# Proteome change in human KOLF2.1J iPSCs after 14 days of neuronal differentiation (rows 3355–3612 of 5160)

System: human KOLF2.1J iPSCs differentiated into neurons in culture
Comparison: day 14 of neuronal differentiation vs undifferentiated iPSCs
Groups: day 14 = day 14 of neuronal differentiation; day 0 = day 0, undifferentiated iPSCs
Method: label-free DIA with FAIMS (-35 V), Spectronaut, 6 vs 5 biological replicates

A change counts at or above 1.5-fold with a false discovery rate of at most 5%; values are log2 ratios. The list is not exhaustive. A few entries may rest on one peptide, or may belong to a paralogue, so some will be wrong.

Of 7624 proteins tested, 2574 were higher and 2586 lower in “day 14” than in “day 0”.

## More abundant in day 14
UBQLN2 (Ubiquilin-2): +1.3, 6/6 agree; CENPV (Centromere protein V): +1.3, 6/6 agree; CTDNEP1 (CTD nuclear envelope phosphatase 1): +1.3, 6/6 agree; HSPA13 (Heat shock 70 kDa protein 13): +1.3, 6/6 agree; SLC27A1 (Long-chain fatty acid transport protein 1): +1.3, 6/6 agree; ETFDH (Electron transfer flavoprotein-ubiquinone oxidoreductase, mitochondrial): +1.3, 6/6 agree; ARVCF (Splicing regulator ARVCF): +1.3, 6/6 agree; LRSAM1 (E3 ubiquitin-protein ligase LRSAM1): +1.3, 6/6 agree; EHD1 (EH domain-containing protein 1): +1.3, 6/6 agree; ETFA (Electron transfer flavoprotein subunit alpha, mitochondrial): +1.3, 6/6 agree; SEPTIN7 (Septin-7): +1.3, 6/6 agree; NDN (Necdin): +1.3, 6/6 agree; ATP5MF-PTCD1 (Pentatricopeptide repeat-containing protein 1, mitochondrial): +1.3, 6/6 agree; FNBP1L (Formin-binding protein 1-like): +1.3, 6/6 agree; CYB5B (Cytochrome b5 type B): +1.3, 6/6 agree; TMEM126A (Transmembrane protein 126A): +1.3, 6/6 agree; CRTC1 (CREB-regulated transcription coactivator 1): +1.3, 6/6 agree; GALNT11 (Polypeptide N-acetylgalactosaminyltransferase 11): +1.3, 6/6 agree; DOLPP1 (Dolichyldiphosphatase 1): +1.3, 6/6 agree; SCAPER (S phase cyclin A-associated protein in the endoplasmic reticulum): +1.3, 6/6 agree; NT5C3B (7-methylguanosine phosphate-specific 5'-nucleotidase): +1.3, 6/6 agree; NMT2 (Glycylpeptide N-tetradecanoyltransferase 2): +1.3, 6/6 agree.
SKA3 (Spindle and kinetochore-associated protein 3): +1.3, 6/6 agree; WNK2 (Serine/threonine-protein kinase WNK2): +1.3, 6/6 agree; DCAF5 (DDB1- and CUL4-associated factor 5): +1.3, 6/6 agree; MVK (Mevalonate kinase): +1.3, 6/6 agree; LCORL (Ligand-dependent nuclear receptor corepressor-like protein): +1.3, 6/6 agree; DNAJB2 (DnaJ homolog subfamily B member 2): +1.3, 6/6 agree; ACBD5 (Acyl-CoA-binding domain-containing protein 5): +1.3, 6/6 agree; FIGNL1 (Fidgetin-like protein 1): +1.3, 6/6 agree; AP2M1 (AP-2 complex subunit mu): +1.3, 6/6 agree; PRXL2A (Peroxiredoxin-like 2A): +1.3, 6/6 agree; MTMR1 (Phosphatidylinositol-3-phosphate phosphatase MTMR1): +1.3, 6/6 agree; TSC1 (Hamartin): +1.3, 6/6 agree; SNAPIN (SNARE-associated protein Snapin): +1.3, 6/6 agree; DPP7 (Dipeptidyl peptidase 2): +1.3, 6/6 agree; VPS36 (Vacuolar protein-sorting-associated protein 36): +1.3, 6/6 agree; CLN5 (Bis(monoacylglycero)phosphate synthase CLN5): +1.3, 6/6 agree; SRSF12 (Serine/arginine-rich splicing factor 12): +1.3, 6/6 agree; PFDN1 (Prefoldin subunit 1): +1.3, 6/6 agree; MARCKS (Myristoylated alanine-rich C-kinase substrate): +1.3, 6/6 agree; TMEM245 (Transmembrane protein 245): +1.3, 6/6 agree; SH3GLB1 (Endophilin-B1): +1.3, 6/6 agree; SUCLG1 (Succinate--CoA ligase [ADP/GDP-forming] subunit alpha, mitochondrial): +1.3, 6/6 agree.
DOCK7 (Dedicator of cytokinesis protein 7): +1.3, 6/6 agree; CPTP (Ceramide-1-phosphate transfer protein): +1.3, 6/6 agree; RMND1 (Required for meiotic nuclear division protein 1 homolog): +1.3, 6/6 agree; LRRC20 (Leucine-rich repeat-containing protein 20): +1.3, 6/6 agree; RGS3 (Regulator of G-protein signaling 3): +1.3, 6/6 agree; MEAK7 (MTOR-associated protein MEAK7): +1.3, 6/6 agree; BTD (Biotinidase): +1.3, 6/6 agree; RAB24 (Ras-related protein Rab-24): +1.3, 6/6 agree; NDUFA7 (NADH dehydrogenase [ubiquinone] 1 alpha subcomplex subunit 7): +1.3, 6/6 agree; AKR1A1 (Aldo-keto reductase family 1 member A1): +1.3, 6/6 agree; HNRNPR (Heterogeneous nuclear ribonucleoprotein R): +1.3, 6/6 agree; RC3H2 (Roquin-2): +1.3, 6/6 agree; RNF41 (E3 ubiquitin-protein ligase NRDP1): +1.3, 6/6 agree; FAM107B (Protein FAM107B): +1.3, 6/6 agree; STAM (Signal transducing adapter molecule 1): +1.3, 6/6 agree; NR2C2 (Nuclear receptor subfamily 2 group C member 2): +1.3, 6/6 agree; RAB12 (Ras-related protein Rab-12): +1.3, 6/6 agree; ATP6V1C1 (V-type proton ATPase subunit C 1): +1.3, 6/6 agree; KDM3B (Lysine-specific demethylase 3B): +1.3, 6/6 agree; FGD4 (FYVE, RhoGEF and PH domain containing 4): +1.3, 6/6 agree; DYNLT1 (Dynein light chain Tctex-type 1): +1.3, 6/6 agree; RAB7A (Ras-related protein Rab-7a): +1.3, 6/6 agree.
PIP5K1C (Phosphatidylinositol 4-phosphate 5-kinase type-1 gamma): +1.3, 6/6 agree; ADSS1 (Adenylosuccinate synthetase isozyme 1): +1.3, 6/6 agree; RAB21 (Ras-related protein Rab-21): +1.3, 6/6 agree; SRSF8 (Serine/arginine-rich splicing factor 8): +1.3, 6/6 agree; NADK2 (NAD kinase 2, mitochondrial): +1.3, 6/6 agree; ZCCHC17 (Zinc finger CCHC domain-containing protein 17): +1.3, 6/6 agree; ATP5F1C (ATP synthase F(1) complex subunit gamma, mitochondrial): +1.3, 6/6 agree; DGKA (Diacylglycerol kinase alpha): +1.3, 6/6 agree; SBK1 (Serine/threonine-protein kinase SBK1): +1.3, 6/6 agree; NLN (Neurolysin, mitochondrial): +1.3, 5/6 agree; ATAD2B (ATPase family AAA domain-containing protein 2B): +1.3, 6/6 agree; B3GALT6 (Beta-1,3-galactosyltransferase 6): +1.3, 6/6 agree; USP12 (Ubiquitin carboxyl-terminal hydrolase 12): +1.3, 6/6 agree; HMGCL (Hydroxymethylglutaryl-CoA lyase, mitochondrial): +1.3, 6/6 agree; UCHL1 (Ubiquitin carboxyl-terminal hydrolase isozyme L1): +1.3, 6/6 agree; PLEKHB2 (Pleckstrin homology domain-containing family B member 2): +1.3, 6/6 agree; FLRT2 (Leucine-rich repeat transmembrane protein FLRT2): +1.3, 4/4 agree; PPT2 (Lysosomal thioesterase PPT2): +1.3, 6/6 agree; DSP (Desmoplakin): +1.2, 6/6 agree; MICALL1 (MICAL-like protein 1): +1.2, 6/6 agree; THNSL1 (Threonine synthase-like 1): +1.2, 6/6 agree; RCBTB2 (RCC1 and BTB domain-containing protein 2): +1.2, 6/6 agree.
GHITM (Growth hormone-inducible transmembrane protein): +1.2, 6/6 agree; VAMP4 (Vesicle-associated membrane protein 4): +1.2, 6/6 agree; FNBP1 (Formin-binding protein 1): +1.2, 6/6 agree; PLCB4 (1-phosphatidylinositol 4,5-bisphosphate phosphodiesterase beta-4): +1.2, 6/6 agree; TBC1D9B (TBC1 domain family member 9B): +1.2, 6/6 agree; RIT1 (GTP-binding protein Rit1): +1.2, 6/6 agree; SNF8 (Vacuolar-sorting protein SNF8): +1.2, 6/6 agree; CACNG8 (Voltage-dependent calcium channel gamma-8 subunit): +1.2, 6/6 agree; BPHL (Serine hydrolase BPHL): +1.2, 6/6 agree; CPNE1 (Copine-1): +1.2, 6/6 agree; VDAC1 (Non-selective voltage-gated ion channel VDAC1): +1.2, 6/6 agree; CENPM (Centromere protein M): +1.2, 5/5 agree; VPS28 (Vacuolar protein sorting-associated protein 28 homolog): +1.2, 6/6 agree; BAG1 (BAG family molecular chaperone regulator 1): +1.2, 6/6 agree; PITPNC1 (Cytoplasmic phosphatidylinositol transfer protein 1): +1.2, 6/6 agree; DOCK6 (Dedicator of cytokinesis protein 6): +1.2, 6/6 agree; VPS52 (Vacuolar protein sorting-associated protein 52 homolog): +1.2, 6/6 agree; TMEM59L (Transmembrane protein 59-like): +1.2, 6/6 agree; PPP1R12B (Protein phosphatase 1 regulatory subunit 12B): +1.2, 6/6 agree; RSPRY1 (RING finger and SPRY domain-containing protein 1): +1.2, 6/6 agree; BCR (Breakpoint cluster region protein): +1.2, 6/6 agree; LETM1 (Mitochondrial proton/calcium exchanger protein): +1.2, 6/6 agree.
PDZRN3 (E3 ubiquitin-protein ligase PDZRN3): +1.2, 6/6 agree; STK38 (Serine/threonine-protein kinase 38): +1.2, 6/6 agree; GET1-SH3BGR (Guided entry of tail-anchored proteins factor 1): +1.2, 6/6 agree; PREB (Guanine nucleotide-exchange factor SEC12): +1.2, 6/6 agree; CDC42EP2 (Cdc42 effector protein 2): +1.2, 2/2 agree; IMPACT (Protein IMPACT): +1.2, 5/6 agree; PLPP6 (Polyisoprenoid diphosphate/phosphate phosphohydrolase PLPP6): +1.2, 6/6 agree; C2CD5 (C2 domain-containing protein 5): +1.2, 6/6 agree; EVL (Ena/VASP-like protein): +1.2, 6/6 agree; KIAA0319L (Dyslexia-associated protein KIAA0319-like protein): +1.2, 6/6 agree; EIF4A2 (Eukaryotic initiation factor 4A-II): +1.2, 6/6 agree; INPP5K (Inositol polyphosphate 5-phosphatase K): +1.2, 6/6 agree; FAAH (Fatty-acid amide hydrolase 1): +1.2, 6/6 agree; FLYWCH2 (FLYWCH family member 2): +1.2, 6/6 agree; CD276 (CD276 antigen): +1.2, 6/6 agree; VPS18 (Vacuolar protein sorting-associated protein 18 homolog): +1.2, 6/6 agree; PKDCC (Extracellular tyrosine-protein kinase PKDCC): +1.2, 6/6 agree; RALA (Ras-related protein Ral-A): +1.2, 6/6 agree; SLC25A3 (Solute carrier family 25 member 3): +1.2, 6/6 agree.

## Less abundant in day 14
ZNF574 (Zinc finger protein 574): -1.1, 6/6 agree; MMTAG2 (Multiple myeloma tumor-associated protein 2): -1.1, 5/5 agree; ATXN7L3 (Ataxin-7-like protein 3): -1.1, 6/6 agree; CEBPB (CCAAT/enhancer-binding protein beta): -1.1, 5/5 agree; ZC3H11A (Zinc finger CCCH domain-containing protein 11A): -1.1, 6/6 agree; BRINP1 (BMP/retinoic acid-inducible neural-specific protein 1): -1.1, 3/3 agree; ZDHHC13 (Palmitoyltransferase ZDHHC13): -1.1, 6/6 agree; DROSHA (Ribonuclease 3): -1.1, 6/6 agree.
TXLNA (Alpha-taxilin): -1.1, 6/6 agree; MPHOSPH9 (M-phase phosphoprotein 9): -1.1, 3/3 agree; DPF2 (Zinc finger protein ubi-d4): -1.1, 6/6 agree; OS9 (Protein OS-9): -1.1, 6/6 agree; RSF1 (Remodeling and spacing factor 1): -1.1, 6/6 agree; LIMS1 (LIM and senescent cell antigen-like-containing domain protein 1): -1.1, 6/6 agree; GTF3C1 (General transcription factor 3C polypeptide 1): -1.1, 6/6 agree; FIGLA (Factor in the germline alpha): -1.1, 6/6 agree.
RRAS2 (Ras-related protein R-Ras2): -1.1, 6/6 agree; KDM5C (Lysine-specific demethylase 5C): -1.1, 6/6 agree; ORC4 (Origin recognition complex subunit 4): -1.1, 6/6 agree; TSTD2 (Thiosulfate sulfurtransferase/rhodanese-like domain-containing protein 2): -1.1, 2/2 agree; ACTL6A (Actin-like protein 6A): -1.1, 6/6 agree; KMT2D (Histone-lysine N-methyltransferase 2D): -1.1, 6/6 agree; TSEN34 (tRNA-splicing endonuclease subunit Sen34): -1.1, 6/6 agree; MAP4K2 (Mitogen-activated protein kinase kinase kinase kinase 2): -1.1, 4/4 agree.
HYCC1 (Hyccin): -1.1, 6/6 agree; CTU1 (Cytoplasmic tRNA 2-thiolation protein 1): -1.1, 6/6 agree; STK11IP (Serine/threonine-protein kinase 11-interacting protein): -1.1, 6/6 agree; INTS13 (Integrator complex subunit 13): -1.1, 6/6 agree; MAT2B (Methionine adenosyltransferase 2 subunit beta): -1.1, 6/6 agree; BTF3 (Transcription factor BTF3): -1.1, 6/6 agree; MOB1B/MOB1A (MOB kinase activator 1B): -1.1, 6/6 agree; TAF4 (Transcription initiation factor TFIID subunit 4): -1.1, 6/6 agree.
GTPBP4 (GTP-binding protein 4): -1.1, 6/6 agree; ARID4A (AT-rich interactive domain-containing protein 4A): -1.1, 2/2 agree; PUF60 (Poly(U)-binding-splicing factor PUF60): -1.1, 6/6 agree; RPL26/RPL26L1 (Large ribosomal subunit protein uL24): -1.1, 6/6 agree; ITCH (E3 ubiquitin-protein ligase Itchy homolog): -1.1, 6/6 agree; UHRF2 (E3 ubiquitin-protein ligase UHRF2): -1.1, 6/6 agree; ARID3B (AT-rich interactive domain-containing protein 3B): -1.1, 6/6 agree; SPTLC2 (Serine palmitoyltransferase 2): -1.1, 6/6 agree.
HSP90AB1 (Heat shock protein HSP 90-beta): -1.1, 6/6 agree; AK2 (Adenylate kinase 2, mitochondrial): -1.1, 6/6 agree; SEC11A (Signal peptidase complex catalytic subunit SEC11A): -1.1, 5/6 agree; SUMO1 (Small ubiquitin-related modifier 1): -1.1, 6/6 agree; DVL2 (Segment polarity protein dishevelled homolog DVL-2): -1.1, 6/6 agree; PPP6R3 (Serine/threonine-protein phosphatase 6 regulatory subunit 3): -1.1, 6/6 agree; NIF3L1 (NIF3-like protein 1): -1.1, 6/6 agree; H2AZ1/H2AZ2 (Histone H2A.Z): -1.1, 6/6 agree.
BIN3 (Bridging integrator 3): -1.1, 5/5 agree; CRLF3 (Cytokine receptor-like factor 3): -1.1, 6/6 agree; FADD (FAS-associated death domain protein): -1.1, 3/3 agree; CHD7 (Chromodomain-helicase-DNA-binding protein 7): -1.1, 6/6 agree; TRIP11 (Thyroid receptor-interacting protein 11): -1.1, 6/6 agree; ZMYM3 (Zinc finger MYM-type protein 3): -1.1, 6/6 agree; SLC11A2 (Natural resistance-associated macrophage protein 2): -1.1, 6/6 agree; SNRPF (Small nuclear ribonucleoprotein F): -1.1, 6/6 agree.
SLC4A1AP (Kanadaptin): -1.1, 6/6 agree; PARP2 (Poly [ADP-ribose] polymerase 2): -1.1, 6/6 agree; POM121C (Nuclear envelope pore membrane protein POM 121C): -1.1, 6/6 agree; ZNF639 (Zinc finger protein 639): -1.1, 5/5 agree; ALKBH6 (Probable RNA/DNA demethylase ALKBH6): -1.1, 6/6 agree; FAM111B (Serine protease FAM111B): -1.1, 2/2 agree; CTSL (Procathepsin L): -1.1, 6/6 agree; CACNG4 (Voltage-dependent calcium channel gamma-4 subunit): -1.1, 6/6 agree.
MRM1 (rRNA methyltransferase 1, mitochondrial): -1.1, 6/6 agree; C9orf78 (Splicing factor C9orf78): -1.1, 6/6 agree; CAPRIN1 (Caprin-1): -1.1, 6/6 agree; SHKBP1 (SH3KBP1-binding protein 1): -1.1, 4/4 agree; DHX40 (Probable ATP-dependent RNA helicase DHX40): -1.1, 6/6 agree; SSB (Lupus La protein): -1.1, 6/6 agree; OSBPL1A (Oxysterol-binding protein-related protein 1): -1.1, 6/6 agree; BDH2 (Dehydrogenase/reductase SDR family member 6): -1.1, 6/6 agree.
SMC3 (Structural maintenance of chromosomes protein 3): -1.1, 6/6 agree; RNF2 (E3 ubiquitin-protein ligase RING2): -1.1, 6/6 agree; CDC5L (Cell division cycle 5-like protein): -1.1, 6/6 agree; SPECC1 (Cytospin-B): -1.1, 6/6 agree; WDR59 (GATOR2 complex protein WDR59): -1.1, 6/6 agree; EXT2 (Exostosin-2): -1.1, 6/6 agree; ZNF184 (Zinc finger protein 184): -1.1, 5/5 agree; PSME3 (Proteasome activator complex subunit 3): -1.1, 5/6 agree.
TLE1 (Transducin-like enhancer protein 1): -1.1, 6/6 agree; FBXL12 (F-box/LRR-repeat protein 12): -1.1, 6/6 agree; MFGE8 (Lactadherin): -1.1, 6/6 agree; PTOV1 (Prostate tumor-overexpressed gene 1 protein): -1.1, 6/6 agree; EIF3L (Eukaryotic translation initiation factor 3 subunit L): -1.1, 6/6 agree; ANAPC7 (Anaphase-promoting complex subunit 7): -1.1, 6/6 agree; SLC18B1 (MFS-type transporter SLC18B1): -1.1, 6/6 agree; EIF2S3 (Eukaryotic translation initiation factor 2 subunit 3): -1.1, 6/6 agree.
RPL3 (Large ribosomal subunit protein uL3): -1.1, 6/6 agree; SDAD1 (Protein SDA1 homolog): -1.1, 6/6 agree; PTK7 (Inactive tyrosine-protein kinase 7): -1.1, 6/6 agree; NQO2 (Ribosyldihydronicotinamide dehydrogenase [quinone]): -1.1, 6/6 agree; ZNF48 (Zinc finger protein 48): -1.1, 6/6 agree; ARHGAP17 (Rho GTPase-activating protein 17): -1.1, 6/6 agree; POLDIP3 (Polymerase delta-interacting protein 3): -1.1, 6/6 agree; TICAM2 (TIR domain-containing adapter molecule 2): -1.1, 6/6 agree.
NEDD4 (E3 ubiquitin-protein ligase NEDD4): -1.1, 3/3 agree; TMX2 (Thioredoxin-related transmembrane protein 2): -1.1, 6/6 agree; RNASEH2B (Ribonuclease H2 subunit B): -1.1, 4/4 agree; AP5M1 (AP-5 complex subunit mu-1): -1.1, 6/6 agree; EIF3H (Eukaryotic translation initiation factor 3 subunit H): -1.1, 6/6 agree; EPS8 (Epidermal growth factor receptor kinase substrate 8): -1.1, 5/5 agree; PPIL2 (RING-type E3 ubiquitin-protein ligase PPIL2): -1.1, 6/6 agree; IPO7 (Importin-7): -1.1, 6/6 agree.
ING1 (Inhibitor of growth protein 1): -1.1, 6/6 agree; LIPA (Lysosomal acid lipase/cholesteryl ester hydrolase): -1.1, 6/6 agree; PTGR2 (Prostaglandin reductase 2): -1.1, 6/6 agree; RPS27L (Ribosomal protein eS27-like): -1.1, 6/6 agree; ERLIN1 (Erlin-1): -1.1, 6/6 agree; TPR (Nucleoprotein TPR): -1.1, 6/6 agree; GPALPP1 (GPALPP motifs-containing protein 1): -1.1, 6/6 agree; ZNF799/ZNF443 (Zinc finger protein 799): -1.1, 6/6 agree.
FTSJ1 (tRNA (cytidine(32)/guanosine(34)-2'-O)-methyltransferase): -1.1, 6/6 agree; LTA4H (Leukotriene A-4 hydrolase): -1.1, 6/6 agree; HLTF (Helicase-like transcription factor): -1.1, 6/6 agree; CNOT11 (CCR4-NOT transcription complex subunit 11): -1.1, 5/5 agree; GTF2I (General transcription factor II-I): -1.1, 6/6 agree; MORF4L2 (Mortality factor 4-like protein 2): -1.1, 2/2 agree; GRB10 (Growth factor receptor-bound protein 10): -1.1, 6/6 agree; HOOK2 (Protein Hook homolog 2): -1.1, 6/6 agree.
NUP35 (Nucleoporin NUP35): -1.1, 6/6 agree; TRIM37 (E3 ubiquitin-protein ligase TRIM37): -1.1, 5/5 agree; MTMR8 (Phosphatidylinositol-3,5-bisphosphate 3-phosphatase MTMR8): -1.1, 5/5 agree; MTMR14 (Phosphatidylinositol-3,5-bisphosphate 3-phosphatase MTMR14): -1.1, 6/6 agree; EIF5 (Eukaryotic translation initiation factor 5): -1.1, 6/6 agree; ZC3H7A (Zinc finger CCCH domain-containing protein 7A): -1.1, 6/6 agree; TRO (Trophinin): -1.1, 5/5 agree; EIF4B (Eukaryotic translation initiation factor 4B): -1.1, 6/6 agree.
TRMT1L (tRNA (guanine(27)-N(2))-dimethyltransferase): -1.1, 6/6 agree.